ZMO0496 Surface antigen (D15), Zymomonas mobilis

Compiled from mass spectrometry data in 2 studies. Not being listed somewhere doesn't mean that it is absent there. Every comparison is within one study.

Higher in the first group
* cell pellets of Zymomonas mobilis ZM4 expressing Caulobacter crescentus glycosyl hydrolase GH3; cellobiose-adapted growth vs glucose growth: 1.8x (n=3)
* Zymomonas mobilis ZM4 cells grown in rich medium with glucose; aerobic vs anaerobic growth, rich medium, growth phase: 2.8x (n=3)
* Zymomonas mobilis ZM4 cells grown in rich medium with glucose; aerobic vs anaerobic growth, rich medium, stationary phase: 1.7x (n=3)